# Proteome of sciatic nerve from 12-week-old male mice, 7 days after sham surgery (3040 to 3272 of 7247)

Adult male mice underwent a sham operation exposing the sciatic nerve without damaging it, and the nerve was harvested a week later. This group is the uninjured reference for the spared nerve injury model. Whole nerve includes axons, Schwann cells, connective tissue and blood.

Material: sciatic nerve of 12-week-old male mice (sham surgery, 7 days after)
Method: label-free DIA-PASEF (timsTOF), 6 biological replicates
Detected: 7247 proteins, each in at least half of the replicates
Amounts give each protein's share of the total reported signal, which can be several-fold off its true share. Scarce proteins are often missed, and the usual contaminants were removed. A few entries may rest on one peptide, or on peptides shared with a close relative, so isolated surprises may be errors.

Arhgef7 (Rho guanine nucleotide exchange factor 7) [Q9ES28]: 33 ppm; Cisd2 (CDGSH iron-sulfur domain-containing protein 2) [Q9CQB5]: 33 ppm; Bckdha (2-oxoisovalerate dehydrogenase subunit alpha, mitochondrial) [P50136]: 33 ppm; Vps28 (Vacuolar protein sorting-associated protein 28 homolog) [Q9D1C8]: 33 ppm; Cd14 (Monocyte differentiation antigen CD14) [P10810]: 33 ppm; Anks1a (Ankyrin repeat and SAM domain-containing protein 1A) [P59672]: 33 ppm; Echdc2 (Enoyl-CoA hydratase domain-containing protein 2, mitochondrial) [Q3TLP5]: 33 ppm; Crbn (Protein cereblon) [Q8C7D2]: 33 ppm; Ccdc92 (Coiled-coil domain-containing protein 92) [Q8VDN4]: 33 ppm; Pbdc1 (Protein PBDC1) [Q9D0B6]: 33 ppm; Myo1g (Unconventional myosin-Ig) [Q5SUA5]: 33 ppm, found in 5 of 6; Fbxo7 (F-box only protein 7) [Q3U7U3]: 33 ppm; Ctsl (Procathepsin L) [P06797]: 33 ppm; Mup11/Mup17/Mup18/… (Major urinary protein 11) [P04938]: 33 ppm; Lpl (Lipoprotein lipase) [P11152]: 33 ppm; Capn7 (Calpain-7) [Q9R1S8]: 33 ppm; Diras2 (GTP-binding protein Di-Ras2) [Q5PR73]: 33 ppm; Dpm3 (Dolichol-phosphate mannosyltransferase subunit 3) [Q9D1Q4]: 33 ppm; Snrpf (Small nuclear ribonucleoprotein F) [P62307]: 33 ppm; Pmpca (Mitochondrial-processing peptidase subunit alpha) [Q9DC61]: 33 ppm; Stat6 (Signal transducer and transcription activator 6) [P52633]: 33 ppm; Mrpl51 (Large ribosomal subunit protein mL51) [Q9CPY1]: 33 ppm, found in 5 of 6; Agap1/Agap3 (Arf-GAP with GTPase, ANK repeat and PH domain-containing protein 1) [Q8BXK8]: 33 ppm; Ero1a (ERO1-like protein alpha) [Q8R180]: 33 ppm; Maged1 (Melanoma-associated antigen D1) [Q9QYH6]: 33 ppm; RO60 (RNA-binding protein Ro60) [O08848]: 33 ppm; Crp (C-reactive protein) [P14847]: 33 ppm, found in 5 of 6; Epx (Eosinophil peroxidase) [P49290]: 33 ppm; Sirt5 (NAD-dependent protein deacylase sirtuin-5, mitochondrial) [Q8K2C6]: 33 ppm; Ube4b (Ubiquitin conjugation factor E4 B) [Q9ES00]: 33 ppm.
Pex5l (PEX5-related protein) [Q8C437]: 33 ppm; Prr19 (Proline-rich protein 19) [B2RW88]: 33 ppm, found in 4 of 6; Mat1a/Mat2a (S-adenosylmethionine synthase isoform type-1) [Q91X83]: 33 ppm; Gabpa (GA-binding protein alpha chain) [Q00422]: 33 ppm; Snw1 (SNW domain-containing protein 1) [Q9CSN1]: 33 ppm; Poglut1 (Protein O-glucosyltransferase 1) [Q8BYB9]: 33 ppm; Syngr2 (Synaptogyrin-2) [O55101]: 33 ppm, found in 5 of 6; Adpgk (ADP-dependent glucokinase) [Q8VDL4]: 33 ppm; Gnpda1/Gnpda2 (Glucosamine-6-phosphate deaminase 1) [O88958]: 33 ppm; Fgl2 (Fibroleukin) [P12804]: 33 ppm; Slc2a3 (Solute carrier family 2, facilitated glucose transporter member 3) [P32037]: 33 ppm; Cdh5 (Cadherin-5) [P55284]: 33 ppm; Cggbp1 (CGG triplet repeat-binding protein 1) [Q8BHG9]: 33 ppm, found in 4 of 6; Bicd2 (Protein bicaudal D homolog 2) [Q921C5]: 33 ppm; Dus3l (tRNA-dihydrouridine(47) synthase [NAD(P)(+)]-like) [Q91XI1]: 33 ppm; Pdk3 ([Pyruvate dehydrogenase (acetyl-transferring)] kinase isozyme 3, mitochondrial) [Q922H2]: 33 ppm; Scamp1 (Secretory carrier-associated membrane protein 1) [Q8K021]: 33 ppm; Ptpn1 (Tyrosine-protein phosphatase non-receptor type 1) [P35821]: 33 ppm; Ptpre (Receptor-type tyrosine-protein phosphatase epsilon) [P49446]: 33 ppm; Emc7 (Endoplasmic reticulum membrane protein complex subunit 7) [Q9EP72]: 33 ppm; Zbp1 (Z-DNA-binding protein 1) [Q9QY24]: 32 ppm, found in 5 of 6; Gcn1 (Stalled ribosome sensor GCN1) [E9PVA8]: 32 ppm; Synpo (Synaptopodin) [Q8CC35]: 32 ppm; Gstm4 (Glutathione S-transferase Mu 4) [Q8R5I6]: 32 ppm; Gga1 (ADP-ribosylation factor-binding protein GGA1) [Q8R0H9]: 32 ppm; Cfap36 (Cilia- and flagella-associated protein 36) [Q8C6E0]: 32 ppm; Enah (Protein enabled homolog) [Q03173]: 32 ppm; Galnt2 (Polypeptide N-acetylgalactosaminyltransferase 2) [Q6PB93]: 32 ppm; Carm1 (Histone-arginine methyltransferase CARM1) [Q9WVG6]: 32 ppm; Nfix (Nuclear factor 1 X-type) [P70257]: 32 ppm, found in 5 of 6.
Ddx18 (ATP-dependent RNA helicase DDX18) [Q8K363]: 32 ppm; Sts (Steryl-sulfatase) [P50427]: 32 ppm; Edc4 (Enhancer of mRNA-decapping protein 4) [Q3UJB9]: 32 ppm; Klhl40 (Kelch-like protein 40) [Q9D783]: 32 ppm, found in 4 of 6; Sqstm1 (Sequestosome-1) [Q64337]: 32 ppm; Metap1 (Methionine aminopeptidase 1) [Q8BP48]: 32 ppm; Sumo3 (Small ubiquitin-related modifier 3) [Q9Z172]: 32 ppm; Tbl2 (Transducin beta-like protein 2) [Q9R099]: 32 ppm; Nmi (N-myc-interactor) [O35309]: 32 ppm; Zfyve19 (Abscission/NoCut checkpoint regulator) [Q9DAZ9]: 32 ppm; Pgam5 (Serine/threonine-protein phosphatase PGAM5, mitochondrial) [Q8BX10]: 32 ppm; Oga (Protein O-GlcNAcase) [Q9EQQ9]: 32 ppm; Septin3 (Neuronal-specific septin-3) [Q9Z1S5]: 32 ppm; Gopc (Golgi-associated PDZ and coiled-coil motif-containing protein) [Q8BH60]: 32 ppm; Borcs5 (BLOC-1-related complex subunit 5) [Q9D920]: 32 ppm; Ca13 (Carbonic anhydrase 13) [Q9D6N1]: 32 ppm; Cdk5rap3 (CDK5 regulatory subunit-associated protein 3) [Q99LM2]: 32 ppm; Fcho2 (F-BAR domain only protein 2) [Q3UQN2]: 32 ppm; Fam91a1 (Protein FAM91A1) [Q3UVG3]: 32 ppm; Ogt (UDP-N-acetylglucosamine--peptide N-acetylglucosaminyltransferase 110 kDa subunit) [Q8CGY8]: 32 ppm; Dock1 (Dedicator of cytokinesis protein 1) [Q8BUR4]: 32 ppm; Skic8 (Superkiller complex protein 8) [Q9ERF3]: 32 ppm; Loxl1 (Lysyl oxidase homolog 1) [P97873]: 32 ppm; Nup133 (Nuclear pore complex protein Nup133) [Q8R0G9]: 32 ppm; Mcm7 (DNA replication licensing factor MCM7) [Q61881]: 32 ppm, found in 5 of 6; Ccdc22 (Coiled-coil domain-containing protein 22) [Q9JIG7]: 32 ppm; Timm13 (Mitochondrial import inner membrane translocase subunit Tim13) [P62075]: 32 ppm; Cuta (Protein CutA) [Q9CQ89]: 32 ppm; Dhrs7b (Dehydrogenase/reductase SDR family member 7B) [Q99J47]: 32 ppm; Snap29 (Synaptosomal-associated protein 29) [Q9ERB0]: 32 ppm.
Nasp (Nuclear autoantigenic sperm protein) [Q99MD9]: 32 ppm; Ago2 (Protein argonaute-2) [Q8CJG0]: 32 ppm; Rufy2/Rufy3 (RUN and FYVE domain-containing protein 2) [Q8R4C2]: 32 ppm; Cog8 (Conserved oligomeric Golgi complex subunit 8) [Q9JJA2]: 32 ppm, found in 5 of 6; Comtd1 (Catechol O-methyltransferase domain-containing protein 1) [Q8BIG7]: 32 ppm; Prune2 (Protein prune homolog 2) [Q52KR3]: 32 ppm; Sorcs1 (VPS10 domain-containing receptor SorCS1) [Q9JLC4]: 32 ppm; Aspscr1 (Tether containing UBX domain for GLUT4) [Q8VBT9]: 32 ppm; Nr2f2 (COUP transcription factor 2) [P43135]: 32 ppm; Supt5h (Transcription elongation factor SPT5) [O55201]: 32 ppm; Wdr82 (WD repeat-containing protein 82) [Q8BFQ4]: 31 ppm; Tbc1d4 (TBC1 domain family member 4) [Q8BYJ6]: 31 ppm; Ikbkg (NF-kappa-B essential modulator) [O88522]: 31 ppm; Exoc1 (Exocyst complex component 1) [Q8R3S6]: 31 ppm; Elovl1 (Very long chain fatty acid elongase 1) [Q9JLJ5]: 31 ppm; Rhobtb3 (Rho-related BTB domain-containing protein 3) [Q9CTN4]: 31 ppm; Sun1 (SUN domain-containing protein 1) [Q9D666]: 31 ppm; Tmbim1 (Protein lifeguard 3) [Q8BJZ3]: 31 ppm; Csnk1a1 (Casein kinase I isoform alpha) [Q8BK63]: 31 ppm; Gca (Grancalcin) [Q8VC88]: 31 ppm; Lmcd1 (LIM and cysteine-rich domains protein 1) [Q8VEE1]: 31 ppm; Polr2h (DNA-directed RNA polymerases I, II, and III subunit RPABC3) [Q923G2]: 31 ppm; Cmtm6 (CKLF-like MARVEL transmembrane domain-containing protein 6) [Q9CZ69]: 31 ppm; Septin10 (Septin-10) [Q8C650]: 31 ppm; Shtn1 (Shootin-1) [Q8K2Q9]: 31 ppm; Tmco1 (Calcium load-activated calcium channel) [Q921L3]: 31 ppm; Pnkp (Bifunctional polynucleotide phosphatase/kinase) [Q9JLV6]: 31 ppm; Rimkla (N-acetylaspartylglutamate synthase A) [Q6PFX8]: 31 ppm; Ppp2r2d (Serine/threonine-protein phosphatase 2A 55 kDa regulatory subunit B delta isoform) [Q925E7]: 31 ppm; Arhgef2 (Rho guanine nucleotide exchange factor 2) [Q60875]: 31 ppm.
Asns (Asparagine synthetase [glutamine-hydrolyzing]) [Q61024]: 31 ppm; Mypn/Palld (Myopalladin) [Q5DTJ9]: 31 ppm; Faf1 (FAS-associated factor 1) [P54731]: 31 ppm; Efl1 (Elongation factor-like GTPase 1) [Q8C0D5]: 31 ppm; Calhm5 (Calcium homeostasis modulator protein 5) [Q8R100]: 31 ppm; Oas1a (2'-5'-oligoadenylate synthase 1A) [P11928]: 31 ppm, found in 5 of 6; Ptpra (Receptor-type tyrosine-protein phosphatase alpha) [P18052]: 31 ppm; Amacr (Alpha-methylacyl-CoA racemase) [O09174]: 31 ppm; Dlg3 (Disks large homolog 3) [P70175]: 31 ppm; Abca8b (ABC-type organic anion transporter ABCA8B) [Q8K440]: 31 ppm; Inpp5a (Inositol polyphosphate-5-phosphatase A) [Q7TNC9]: 31 ppm; Gan (Gigaxonin) [Q8CA72]: 31 ppm; Scg2 (Secretogranin-2) [Q03517]: 31 ppm; Prpf3 (U4/U6 small nuclear ribonucleoprotein Prp3) [Q922U1]: 31 ppm; Col16a1 (Collagen alpha-1(XVI) chain) [Q8BLX7]: 31 ppm; Csnk2a2 (Casein kinase II subunit alpha') [O54833]: 31 ppm; Golim4 (Golgi integral membrane protein 4) [Q8BXA1]: 31 ppm; Babam1 (BRISC and BRCA1-A complex member 1) [Q3UI43]: 31 ppm; Abhd10 (Palmitoyl-protein thioesterase ABHD10, mitochondrial) [Q6PE15]: 31 ppm; Epm2aip1 (EPM2A-interacting protein 1) [Q8VEH5]: 31 ppm; Them4 (Acyl-coenzyme A thioesterase THEM4) [Q3UUI3]: 31 ppm; Commd1 (COMM domain-containing protein 1) [Q8K4M5]: 30 ppm; Nub1 (NEDD8 ultimate buster 1) [P54729]: 30 ppm; Slc9a9 (Sodium/hydrogen exchanger 9) [Q8BZ00]: 30 ppm; Acbd5 (Acyl-CoA-binding domain-containing protein 5) [Q5XG73]: 30 ppm; Ube3a (Ubiquitin-protein ligase E3A) [O08759]: 30 ppm; Strn4 (Striatin-4) [P58404]: 30 ppm; Htatip2 (Protein HTATIP2) [Q9Z2G9]: 30 ppm; Kpna1/Kpna6 (Importin subunit alpha-5) [Q60960]: 30 ppm; Gripap1 (GRIP1-associated protein 1) [Q8VD04]: 30 ppm.
Col11a1 (Collagen alpha-1(XI) chain) [Q61245]: 30 ppm; Dtx3l (E3 ubiquitin-protein ligase DTX3L) [Q3UIR3]: 30 ppm; Edf1 (Endothelial differentiation-related factor 1) [Q9JMG1]: 30 ppm; Cirbp (Cold-inducible RNA-binding protein) [P60824]: 30 ppm; Svil (Supervillin) [Q8K4L3]: 30 ppm; Akt3 (RAC-gamma serine/threonine-protein kinase) [Q9WUA6]: 30 ppm; Cilp (Cartilage intermediate layer protein 1) [Q66K08]: 30 ppm, found in 5 of 6; Clip1 (CAP-Gly domain-containing linker protein 1) [Q922J3]: 30 ppm; Cgnl1 (Cingulin-like protein 1) [Q6AW69]: 30 ppm; Elp1 (Elongator complex protein 1) [Q7TT37]: 30 ppm; Ctsk (Cathepsin K) [P55097]: 30 ppm, found in 5 of 6; Mup17 (Major urinary protein 17) [B5X0G2]: 30 ppm; Padi2 (Protein-arginine deiminase type-2) [Q08642]: 30 ppm; Timm10 (Mitochondrial import inner membrane translocase subunit Tim10) [P62073]: 30 ppm, found in 5 of 6; Spp1 (Osteopontin) [P10923]: 30 ppm, found in 5 of 6; Aldh16a1 (Aldehyde dehydrogenase family 16 member A1) [Q571I9]: 30 ppm; Chp2 (Calcineurin B homologous protein 2) [Q9D869]: 30 ppm; Myoc (Myocilin) [O70624]: 30 ppm; Lsamp (Limbic system-associated membrane protein) [Q8BLK3]: 30 ppm; Washc2 (WASH complex subunit 2) [Q6PGL7]: 30 ppm; Itpr2/Itpr3 (Inositol 1,4,5-trisphosphate-gated calcium channel ITPR2) [Q9Z329]: 30 ppm; Ddx42 (ATP-dependent RNA helicase DDX42) [Q810A7]: 30 ppm; Prrc2c (Protein PRRC2C) [Q3TLH4]: 30 ppm; Trappc4 (Trafficking protein particle complex subunit 4) [Q9ES56]: 30 ppm; Ptpdc1 (Protein tyrosine phosphatase domain-containing protein 1) [Q6NZK8]: 30 ppm; Raver1 (Ribonucleoprotein PTB-binding 1) [Q9CW46]: 30 ppm; Itsn1 (Intersectin-1) [Q9Z0R4]: 30 ppm; Sdhc (Succinate dehydrogenase cytochrome b560 subunit, mitochondrial) [Q9CZB0]: 30 ppm; Kpna6 (Importin subunit alpha-7) [O35345]: 30 ppm; Tnpo3 (Transportin-3) [Q6P2B1]: 30 ppm.
Gale (UDP-glucose 4-epimerase) [Q8R059]: 30 ppm; Wdr44 (WD repeat-containing protein 44) [Q6NVE8]: 30 ppm; Osbpl9 (Oxysterol-binding protein-related protein 9) [A2A8Z1]: 30 ppm; Akt2 (RAC-beta serine/threonine-protein kinase) [Q60823]: 30 ppm; Hspb6 (Heat shock protein beta-6) [Q5EBG6]: 30 ppm; Krtcap2 (Dolichyl-diphosphooligosaccharide--protein glycosyltransferase subunit KCP2) [Q5RL79]: 30 ppm; Xkr6 (XK-related protein 6) [E9Q6C8]: 30 ppm, found in 4 of 6; Gcsh (Glycine cleavage system H protein, mitochondrial) [Q91WK5]: 30 ppm; Hectd1 (E3 ubiquitin-protein ligase HECTD1) [Q69ZR2]: 30 ppm; Plpp1 (Phospholipid phosphatase 1) [Q61469]: 30 ppm; Dnajc7 (DnaJ homolog subfamily C member 7) [Q9QYI3]: 30 ppm; Acad8 (Isobutyryl-CoA dehydrogenase, mitochondrial) [Q9D7B6]: 30 ppm; Ppp1r9b (Neurabin-2) [Q6R891]: 30 ppm; Nudt6 (Nucleoside diphosphate-linked moiety X motif 6) [Q8CH40]: 30 ppm; Fxyd2 (Sodium/potassium-transporting ATPase subunit gamma) [Q04646]: 30 ppm; Prcp (Lysosomal Pro-X carboxypeptidase) [Q7TMR0]: 30 ppm; Camkk1 (Calcium/calmodulin-dependent protein kinase kinase 1) [Q8VBY2]: 30 ppm; Soga3: 30 ppm; Cd5l (CD5 antigen-like) [Q9QWK4]: 30 ppm; Stam2 (Signal transducing adapter molecule 2) [O88811]: 30 ppm; Nexn (Nexilin) [Q7TPW1]: 30 ppm; Emc3 (ER membrane protein complex subunit 3) [Q99KI3]: 30 ppm; Sbf1 (Myotubularin-related protein 5) [Q6ZPE2]: 30 ppm; Ranbp2 (E3 SUMO-protein ligase RanBP2) [Q9ERU9]: 30 ppm; Mndal (Myeloid cell nuclear differentiation antigen-like protein) [D0QMC3]: 30 ppm; Vps16 (Vacuolar protein sorting-associated protein 16 homolog) [Q920Q4]: 29 ppm; Kdm1a (Lysine-specific histone demethylase 1A) [Q6ZQ88]: 29 ppm; Htatsf1 (17S U2 SnRNP complex component HTATSF1) [Q8BGC0]: 29 ppm; Tprg1l (Tumor protein p63-regulated gene 1-like protein) [Q9DBS2]: 29 ppm; Gnaz (Guanine nucleotide-binding protein G(z) subunit alpha) [O70443]: 29 ppm.
Top2a/Top2b (DNA topoisomerase 2-alpha) [Q01320]: 29 ppm; Dut (Deoxyuridine 5'-triphosphate nucleotidohydrolase) [Q9CQ43]: 29 ppm; Ube2q1/Ube2q2 (Ubiquitin-conjugating enzyme E2 Q1) [Q7TSS2]: 29 ppm; Rab4a/Rab4b (Ras-related protein Rab-4A) [P56371]: 29 ppm; Kif3b/Kif3c (Kinesin-like protein KIF3B) [Q61771]: 29 ppm; Renbp (N-acylglucosamine 2-epimerase) [P82343]: 29 ppm; Cdc42bpb (Serine/threonine-protein kinase MRCK beta) [Q7TT50]: 29 ppm; Bag6 (Large proline-rich protein BAG6) [Q9Z1R2]: 29 ppm; Ca5b (Carbonic anhydrase 5B, mitochondrial) [Q9QZA0]: 29 ppm; Sf3a2 (Splicing factor 3A subunit 2) [Q62203]: 29 ppm; Eif2ak2 (Interferon-induced, double-stranded RNA-activated protein kinase) [Q03963]: 29 ppm; Ccdc102a (Coiled-coil domain-containing protein 102A) [Q3TMW1]: 29 ppm; Grk2 (Beta-adrenergic receptor kinase 1) [Q99MK8]: 29 ppm; Pdp1 ([Pyruvate dehydrogenase [acetyl-transferring]]-phosphatase 1, mitochondrial) [Q3UV70]: 29 ppm; Eipr1 (EARP and GARP complex-interacting protein 1) [Q8K0G5]: 29 ppm; Trim47 (E3 ubiquitin-protein ligase TRIM47) [Q8C0E3]: 29 ppm; Trim3 (Tripartite motif-containing protein 3) [Q9R1R2]: 29 ppm; Entpd5 (Ectonucleoside triphosphate diphosphohydrolase 5) [Q9WUZ9]: 29 ppm; Cbl (E3 ubiquitin-protein ligase CBL) [P22682]: 29 ppm; Macrod1 (ADP-ribose glycohydrolase MACROD1) [Q922B1]: 29 ppm; Polr2g (DNA-directed RNA polymerase II subunit RPB7) [P62488]: 29 ppm; Drg1 (Developmentally-regulated GTP-binding protein 1) [P32233]: 29 ppm; Acox3 (Peroxisomal acyl-coenzyme A oxidase 3) [Q9EPL9]: 29 ppm.